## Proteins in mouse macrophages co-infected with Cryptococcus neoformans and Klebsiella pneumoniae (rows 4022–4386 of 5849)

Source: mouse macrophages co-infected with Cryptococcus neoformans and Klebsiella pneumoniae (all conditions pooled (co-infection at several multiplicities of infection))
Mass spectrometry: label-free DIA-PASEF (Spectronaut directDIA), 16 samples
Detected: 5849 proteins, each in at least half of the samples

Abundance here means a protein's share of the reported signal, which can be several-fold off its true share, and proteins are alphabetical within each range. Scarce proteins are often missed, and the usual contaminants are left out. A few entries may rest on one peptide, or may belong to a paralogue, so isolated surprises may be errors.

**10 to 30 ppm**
Abcg2 Broad substrate specificity ATP-binding cassette transporter ABCG2
Abl2 Tyrosine-protein kinase ABL2
Acbd5 Acyl-CoA-binding domain-containing protein 5
Acss1 Acetyl-coenzyme A synthetase 2-like, mitochondrial
Actr8 Actin-related protein 8
Adat2 tRNA-specific adenosine deaminase 2
Add3 Gamma-adducin
Adss1 Adenylosuccinate synthetase isozyme 1
Akt1 RAC-alpha serine/threonine-protein kinase
Aldh4a1 Delta-1-pyrroline-5-carboxylate dehydrogenase, mitochondrial
Alox5ap Arachidonate 5-lipoxygenase-activating protein
Ap4s1 AP-4 complex subunit sigma-1
Ap5z1 AP-5 complex subunit zeta-1
Arap3 Arf-GAP with Rho-GAP domain, ANK repeat and PH domain-containing protein 3
Arid2 AT-rich interactive domain-containing protein 2
Ascc1 Activating signal cointegrator 1 complex subunit 1
Ascc2 Activating signal cointegrator 1 complex subunit 2
Ate1 Arginyl-tRNA--protein transferase 1
Atr Serine/threonine-protein kinase ATR
Bcap31 B-cell receptor-associated protein 31
Bcl2l1 Bcl-2-like protein 1
Bet1 BET1 homolog
Birc5 Baculoviral IAP repeat-containing protein 5
Bloc1s5 Biogenesis of lysosome-related organelles complex 1 subunit 5
Brcc3 Lys-63-specific deubiquitinase BRCC36
Btrc/Fbxw11 F-box/WD repeat-containing protein 1A
Camsap2 Calmodulin-regulated spectrin-associated protein 2
Casc3 Protein CASC3
Casp6 Caspase-6
Cbx5 Chromobox protein homolog 5
Ccdc59 Thyroid transcription factor 1-associated protein 26
Ccdc97 Coiled-coil domain-containing protein 97
Ccnh Cyclin-H
Cd74 H-2 class II histocompatibility antigen gamma chain
Cd86 T-lymphocyte activation antigen CD86
Cdc42bpb Serine/threonine-protein kinase MRCK beta
Cep76 Centrosomal protein of 76 kDa
Cfl2 Cofilin-2
Champ1 Chromosome alignment-maintaining phosphoprotein 1
Chchd7 Coiled-coil-helix-coiled-coil-helix domain-containing protein 7
Chek1 Serine/threonine-protein kinase Chk1
Chmp5 Charged multivesicular body protein 5
Cirbp Cold-inducible RNA-binding protein
Clec4e C-type lectin domain family 4 member E
CNA02980 Hemerythrin-like domain-containing protein from Cryptococcus neoformans
CNA05470 Vacuolar protein sorting-associated protein 1 from Cryptococcus neoformans
CNA06360 60s ribosomal protein l7, putative from Cryptococcus neoformans
CNB03150 Phosphate transport protein MIR1, putative from Cryptococcus neoformans
CNB04710 Oxidoreductase, putative from Cryptococcus neoformans
CNC00920 Glutamate dehydrogenase from Cryptococcus neoformans
CNC04490 NADH dehydrogenase [ubiquinone] 1 beta subcomplex subunit 7 from Cryptococcus neoformans
CNC06180 CipC protein from Cryptococcus neoformans
CNC06990 60S ribosomal protein L12 from Cryptococcus neoformans
CND01120 Fatty acid beta-oxidation-related protein, putative from Cryptococcus neoformans
CND01200 homocitrate synthase from Cryptococcus neoformans
CND02620 Aconitate hydratase, mitochondrial from Cryptococcus neoformans
CND02780 40S ribosomal protein S6 from Cryptococcus neoformans
CND04070 NADH dehydrogenase [ubiquinone] flavoprotein 1, mitochondrial from Cryptococcus neoformans
CNE02170 60s ribosomal protein l21-a, putative from Cryptococcus neoformans
CNF02150 Ribosomal protein P2, putative from Cryptococcus neoformans
CNG00370 Expressed protein from Cryptococcus neoformans
CNG03240 RRM domain-containing protein from Cryptococcus neoformans
CNH01030 NADH dehydrogenase 10.5K chain, putative from Cryptococcus neoformans
CNH02450 Multifunctional fusion protein from Cryptococcus neoformans
CNI01090 Ribosomal protein L19 from Cryptococcus neoformans
CNI02270 Expressed protein from Cryptococcus neoformans
CNJ00950 Pyruvate decarboxylase, putative from Cryptococcus neoformans
CNJ02270 Phenylalanine--tRNA ligase alpha subunit from Cryptococcus neoformans
CNJ03370 60s ribosomal protein l11, putative from Cryptococcus neoformans
CNK00070 Phosphoketolase, putative from Cryptococcus neoformans
CNK00210 RNA-binding protein sce3, putative from Cryptococcus neoformans
CNK01610 NAD(P)-binding domain-containing protein from Cryptococcus neoformans
CNL04470 Cytochrome b-c1 complex subunit 2, mitochondrial from Cryptococcus neoformans
CNL06460 UDP-glucose 6-dehydrogenase from Cryptococcus neoformans
CNM02320 Structural constituent of ribosome, putative from Cryptococcus neoformans
CNN00220 Glutathione peroxidase from Cryptococcus neoformans
CNN01260 Plasma membrane ATPase from Cryptococcus neoformans
Cnot2 CCR4-NOT transcription complex subunit 2
Cnot4 CCR4-NOT transcription complex subunit 4
Cnpy4 Protein canopy homolog 4
Cox7a2l Cytochrome c oxidase subunit 7A2-like, mitochondrial
Cpne8 Copine-8
Cpt1a Carnitine O-palmitoyltransferase 1, liver isoform
Creld1 Protein disulfide isomerase Creld1
Ctc1 CST complex subunit CTC1
Ctnna1 Catenin alpha-1
Cuedc2 CUE domain-containing protein 2
D2hgdh D-2-hydroxyglutarate dehydrogenase, mitochondrial
Derl1 Derlin-1
Dhx8 ATP-dependent RNA helicase DHX8
Dlgap5 Disks large-associated protein 5
Dnajb12 DnaJ homolog subfamily B member 12
Dnajc21 DnaJ homolog subfamily C member 21
Dph7 Diphthine methyltransferase
Dtnbp1 Dysbindin
Dus2 tRNA-dihydrouridine(20) synthase [NAD(P)+]-like
Dusp4 Dual specificity protein phosphatase 4
Eef1akmt2 EEF1A lysine methyltransferase 2
Efr3a Protein EFR3 homolog A
Egln1 Egl nine homolog 1
Elf1 ETS-related transcription factor Elf-1
Elp5 Elongator complex protein 5
Entpd6 Ectonucleoside triphosphate diphosphohydrolase 6
Entpd7 Ectonucleoside triphosphate diphosphohydrolase 7
Eps8 Epidermal growth factor receptor kinase substrate 8
Erbin Erbin
Espl1 Separin
Fahd2a Oxaloacetate tautomerase Fahd2a, mitochondrial
Fanci Fanconi anemia group I protein homolog
Fbxo28 F-box only protein 28
Fcgr2 Low affinity immunoglobulin gamma Fc region receptor II
Fhip2a FHF complex subunit HOOK interacting protein 2A
Fibp Acidic fibroblast growth factor intracellular-binding protein
Flot2 Flotillin-2
Flvcr1 Choline/ethanolamine transporter FLVCR1
Foxp1 Forkhead box protein P1
Foxred1 FAD-dependent oxidoreductase domain-containing protein 1
Fpgs Folylpolyglutamate synthase, mitochondrial
Galns N-acetylgalactosamine-6-sulfatase
Galnt1 Polypeptide N-acetylgalactosaminyltransferase 1
Gas2l3 GAS2-like protein 3
Gdi1 Rab GDP dissociation inhibitor alpha
Gemin6 Gem-associated protein 6
Gemin7 Gem-associated protein 7
Gid8 Glucose-induced degradation protein 8 homolog
Glmp Glycosylated lysosomal membrane protein
Glrx5 Glutaredoxin-related protein 5, mitochondrial
Gna12 Guanine nucleotide-binding protein subunit alpha-12
Golga2 Golgin subfamily A member 2
Gpatch8/Znf804a G patch domain-containing protein 8
Gpr107 Protein GPR107
Grap GRB2-related adapter protein
Gtpbp10 GTP-binding protein 10
Gtpbp3 5-taurinomethyluridine-[tRNA] synthase subunit GTPB3, mitochondrial
Guk1 Guanylate kinase
H2ac21 Histone H2A type 2-B
H6pd GDH/6PGL endoplasmic bifunctional protein
Haus1 HAUS augmin-like complex subunit 1
Hck Tyrosine-protein kinase HCK
Hddc2 5'-deoxynucleotidase HDDC2
Hddc3 Guanosine-3',5'-bis(diphosphate) 3'-pyrophosphohydrolase MESH1
Heatr5b HEAT repeat-containing protein 5B
Hebp1 Heme-binding protein 1
Hectd3 E3 ubiquitin-protein ligase HECTD3
Hikeshi Protein Hikeshi
Hook3 Protein Hook homolog 3
Hps5 BLOC-2 complex member HPS5
Hs2st1 Heparan sulfate 2-O-sulfotransferase 1
Hsd17b7 3-keto-steroid reductase/17-beta-hydroxysteroid dehydrogenase 7
Htatsf1 17S U2 SnRNP complex component HTATSF1
hupA DNA-binding protein HU-alpha from Klebsiella pneumoniae
Iap IgE-binding protein
Ifi44 Interferon-induced protein 44
Ifih1 Interferon-induced helicase C domain-containing protein 1
Iqsec1 IQ motif and SEC7 domain-containing protein 1
Ireb2 Iron-responsive element-binding protein 2
Irf2bpl Probable E3 ubiquitin-protein ligase IRF2BPL
Iscu Iron-sulfur cluster assembly enzyme ISCU
Itfg2 KICSTOR complex protein ITFG2
Itpk1 Inositol-tetrakisphosphate 1-kinase
Kdm3a Lysine-specific demethylase 3A
Kdm3b Lysine-specific demethylase 3B
Kiaa2013 Uncharacterized protein KIAA2013
Kif15 Kinesin-like protein KIF15
Kif23 Kinesin-like protein KIF23
KPN_01793 T6SS Phospholipase effector Tle1-like catalytic domain-containing protein from Klebsiella pneumoniae
Ktn1 Kinectin
L2hgdh L-2-hydroxyglutarate dehydrogenase, mitochondrial
Lactb Serine beta-lactamase-like protein LACTB, mitochondrial
Lamtor2 Ragulator complex protein LAMTOR2
Lcmt2 tRNA wybutosine-synthesizing protein 4
Lemd2 LEM domain-containing protein 2
Letmd1 LETM1 domain-containing protein 1
Lgalsl Galectin-related protein
Limk2 LIM domain kinase 2
Lrch1 Leucine-rich repeat and calponin homology domain-containing protein 1
Lsm4 U6 snRNA-associated Sm-like protein LSm4
Lypla2 Acyl-protein thioesterase 2
Maff Transcription factor MafF
Magoh Protein mago nashi homolog
Map2k2 Dual specificity mitogen-activated protein kinase kinase 2
Mark2 Serine/threonine-protein kinase MARK2
Mcat Malonyl-CoA-acyl carrier protein transacylase, mitochondrial
Mcfd2 Multiple coagulation factor deficiency protein 2 homolog
Mcm3ap Germinal-center associated nuclear protein
Mcrip2 MAPK regulated corepressor interacting protein 2
Me1 NADP-dependent malic enzyme
Mecp2 Methyl-CpG-binding protein 2
Mecr Enoyl-[acyl-carrier-protein] reductase, mitochondrial
Med11 Mediator of RNA polymerase II transcription subunit 11
Med16 Mediator of RNA polymerase II transcription subunit 16
Mettl2 tRNA N(3)-cytidine methyltransferase METTL2
Mfsd1 Lysosomal dipeptide transporter MFSD1
Mia3 Transport and Golgi organization protein 1 homolog
Mkln1 Muskelin
Mknk1 MAP kinase-interacting serine/threonine-protein kinase 1
Mrpl20 Large ribosomal subunit protein bL20m
Mrpl33 Large ribosomal subunit protein bL33m
Mrpl34 Large ribosomal subunit protein bL34m
Mrpl45 Large ribosomal subunit protein mL45
Mrpl49 Large ribosomal subunit protein mL49
Mtfr1l Mitochondrial fission regulator 1-like
Mtmr1 Phosphatidylinositol-3-phosphate phosphatase MTMR1
Mtmr2 Phosphatidylinositol-3,5-bisphosphate 3-phosphatase MTMR2
Mto1 5-taurinomethyluridine-[tRNA] synthase subunit MTO1, mitochondrial
Mxi1 Max-interacting protein 1
Mypn Myopalladin
Naa40 N-alpha-acetyltransferase 40
Nab2 NGFI-A-binding protein 2
Naf1 H/ACA ribonucleoprotein complex non-core subunit NAF1
Nanp N-acylneuraminate-9-phosphatase
Ncapg2 Condensin-2 complex subunit G2
Ndst3 Bifunctional heparan sulfate N-deacetylase/N-sulfotransferase 3
Ndufaf3 NADH dehydrogenase [ubiquinone] 1 alpha subcomplex assembly factor 3
Nfatc1 Nuclear factor of activated T-cells, cytoplasmic 1
Nhsl3 NHS-like protein 3
Nkiras2 NF-kappa-B inhibitor-interacting Ras-like protein 2
Nop16 Nucleolar protein 16
Nudcd1 NudC domain-containing protein 1
Nudt7 Peroxisomal coenzyme A diphosphatase NUDT7
Orc3 Origin recognition complex subunit 3
Osbpl9 Oxysterol-binding protein-related protein 9
Patl1 Protein PAT1 homolog 1
Pcmtd2 Protein-L-isoaspartate O-methyltransferase domain-containing protein 2
Pdpk1 3-phosphoinositide-dependent protein kinase 1
Pef1 Peflin
Pfkfb4 6-phosphofructo-2-kinase/fructose-2,6-bisphosphatase 4
Phkb Phosphorylase b kinase regulatory subunit beta
Pigb GPI alpha-1,2-mannosyltransferase 3
Pim1 Serine/threonine-protein kinase pim-1
Pip4k2b Phosphatidylinositol 5-phosphate 4-kinase type-2 beta
Pip4p1 Type 1 phosphatidylinositol 4,5-bisphosphate 4-phosphatase
Plcl1 Inactive phospholipase C-like protein 1
Plcl2 Inactive phospholipase C-like protein 2
Plekhf2 Pleckstrin homology domain-containing family F member 2
Pnn Pinin
Pofut1 GDP-fucose protein O-fucosyltransferase 1
Pole2 DNA polymerase epsilon subunit 2
Pom121 Nuclear envelope pore membrane protein POM 121
Ppic Peptidyl-prolyl cis-trans isomerase C
Prkar2a cAMP-dependent protein kinase type II-alpha regulatory subunit
Prkrip1 PRKR-interacting protein 1
Prune1 Exopolyphosphatase PRUNE1
Psmc3ip Homologous-pairing protein 2 homolog
Ptpn12 Tyrosine-protein phosphatase non-receptor type 12
Qtrt2 Queuine tRNA-ribosyltransferase accessory subunit 2
Rab35 Ras-related protein Rab-35
Rab3il1 Guanine nucleotide exchange factor for Rab-3A
Rabep2 Rab GTPase-binding effector protein 2
Rabgef1 Rab5 GDP/GTP exchange factor
Rad51 DNA repair protein RAD51 homolog 1
Radx RPA-related protein RADX
Ralgapa2 Ral GTPase-activating protein subunit alpha-2
Rap2b Ras-related protein Rap-2b
Rcbtb2 RCC1 and BTB domain-containing protein 2
Rchy1 RING finger and CHY zinc finger domain-containing protein 1
Rcl1 RNA 3'-terminal phosphate cyclase-like protein
Rdh13 Retinol dehydrogenase 13
Retreg1 Reticulophagy regulator 1
Rfx1 MHC class II regulatory factor RFX1
Rgs1 Regulator of G-protein signaling 1
Rif1 Telomere-associated protein RIF1
Ripk2 Receptor-interacting serine/threonine-protein kinase 2
RKI1 Ribose-5-phosphate isomerase from Cryptococcus neoformans
Rmnd5a E3 ubiquitin-protein ligase RMND5A
Rnasel 2-5A-dependent ribonuclease
Rnf114 E3 ubiquitin-protein ligase RNF114
Rnf220 E3 ubiquitin-protein ligase Rnf220
Rnf41 E3 ubiquitin-protein ligase NRDP1
rplX Large ribosomal subunit protein uL24 from Klebsiella pneumoniae
Rtf2 Replication termination factor 2
Runx1 Runt-related transcription factor 1
SAR1 Small COPII coat GTPase SAR1 from Cryptococcus neoformans
Sbf1 Myotubularin-related protein 5
Scd2 Stearoyl-CoA desaturase 2
Sdhaf2 Succinate dehydrogenase assembly factor 2, mitochondrial
Sec14l1 SEC14-like protein 1
Selenoo Protein adenylyltransferase SelO, mitochondrial
Sepsecs O-phosphoseryl-tRNA(Sec) selenium transferase
Serhl Serine hydrolase-like protein
Serpinb8 Serpin B8
Setd6 N-lysine methyltransferase SETD6
Setd7 Histone-lysine N-methyltransferase SETD7
Sf3b5 Splicing factor 3B subunit 5
Shcbp1 SHC SH2 domain-binding protein 1
Shoc2 Leucine-rich repeat protein SHOC-2
Sirt6 NAD-dependent protein deacylase sirtuin-6
Slain2 SLAIN motif-containing protein 2
Slc2a6 Solute carrier family 2, facilitated glucose transporter member 6
Slc30a1 Proton-coupled zinc antiporter SLC30A1
Slfn5 Schlafen family member 5
Slmap Sarcolemmal membrane-associated protein
Smad1 Mothers against decapentaplegic homolog 1
Smg1 Serine/threonine-protein kinase SMG1
Smg8 Nonsense-mediated mRNA decay factor SMG8
Snx16 Sorting nexin-16
Spast Spastin
Sptlc1 Serine palmitoyltransferase 1
Sqle Squalene monooxygenase
Srek1 Splicing regulatory glutamine/lysine-rich protein 1
Srp19 Signal recognition particle 19 kDa protein
Srsf2 Serine/arginine-rich splicing factor 2
Stag1 Cohesin subunit SA-1
Stambp STAM-binding protein
Stard3 StAR-related lipid transfer protein 3
Stau2 Double-stranded RNA-binding protein Staufen homolog 2
Stt3b Dolichyl-diphosphooligosaccharide--protein glycosyltransferase subunit STT3B
Stx5 Syntaxin-5
Suds3 Sin3 histone deacetylase corepressor complex component SDS3
Syf2 Pre-mRNA-splicing factor SYF2
Taf5l TAF5-like RNA polymerase II p300/CBP-associated factor-associated factor 65 kDa subunit 5L
Tal1 T-cell acute lymphocytic leukemia protein 1 homolog
Tbc1d13 TBC1 domain family member 13
Tbcel Tubulin-specific chaperone cofactor E-like protein
Tbk1 Serine/threonine-protein kinase TBK1
Tec Tyrosine-protein kinase Tec
Telo2 Telomere length regulation protein TEL2 homolog
Tent4b Terminal nucleotidyltransferase 4B
Tfam Transcription factor A, mitochondrial
Tfb2m Dimethyladenosine transferase 2, mitochondrial
Tgm2 Protein-glutamine gamma-glutamyltransferase 2
Thoc3 THO complex subunit 3
Thoc7 THO complex subunit 7 homolog
Tmem14c Transmembrane protein 14C
Tmem165 Putative divalent cation/proton antiporter TMEM165
Tmem263 Transmembrane protein 263
Tmem33 Transmembrane protein 33
Tmem87a Transmembrane protein 87A
Tmx3 Protein disulfide-isomerase TMX3
Tmx4 Thioredoxin-related transmembrane protein 4
Tnfaip3 Tumor necrosis factor alpha-induced protein 3
Tollip Toll-interacting protein
Topbp1 DNA topoisomerase 2-binding protein 1
Tor1a Torsin-1A
Tp53rkb EKC/KEOPS complex subunit Tp53rkb
Tpp1 Tripeptidyl-peptidase 1
Trabd TraB domain-containing protein
Trappc13 Trafficking protein particle complex subunit 13
Trappc4 Trafficking protein particle complex subunit 4
Trim47 E3 ubiquitin-protein ligase TRIM47
Tsc2 Tuberin
Tsen34 tRNA-splicing endonuclease subunit Sen34
Ttf2 Transcription termination factor 2
Ubap1 Ubiquitin-associated protein 1
Ubash3b Ubiquitin-associated and SH3 domain-containing protein B
Ube2b Ubiquitin-conjugating enzyme E2 B
Ube2f NEDD8-conjugating enzyme UBE2F
Ubxn7 UBX domain-containing protein 7
Uck1 Uridine-cytidine kinase 1
Utp23 rRNA-processing protein UTP23 homolog
Vars2 Valine--tRNA ligase, mitochondrial
Wars2 Tryptophan--tRNA ligase, mitochondrial
Wdr41 WD repeat-containing protein 41
Wdr55 WD repeat-containing protein 55
Wdr73 Integrator complex assembly factor WDR73
Wdr76 WD repeat-containing protein 76
Xpa DNA repair protein complementing XP-A cells homolog
Yipf5 Protein YIPF5
Yju2 Splicing factor YJU2
Ypel5 Protein yippee-like 5
Zcchc4 rRNA N(6)-adenosine-methyltransferase ZCCHC4
Znf106 Zinc finger protein 106
Znf281 Zinc finger protein 281
Znf598 E3 ubiquitin-protein ligase ZNF598
Zscan26 Zinc finger and SCAN domain-containing protein 26